Candida albicans PBS2 – Mitogen-activated protein kinase kinase [A0A1D8PKE2]

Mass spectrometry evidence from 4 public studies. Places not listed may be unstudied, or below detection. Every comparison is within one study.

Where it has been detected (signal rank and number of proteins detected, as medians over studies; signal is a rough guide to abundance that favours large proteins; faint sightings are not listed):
- cultured cells; #1300 of 3600 (3 studies, 630 to 1700)
- bone marrow-derived macrophages (Mus musculus with Candida albicans); #4000 of 9300 (1 study)

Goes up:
- Lee medium vs YNB minimal medium, in Candida albicans SC5314 cells: 2× (n=4)
- Spider medium vs YNB minimal medium, in Candida albicans SC5314 cells: 1.6× (n=4)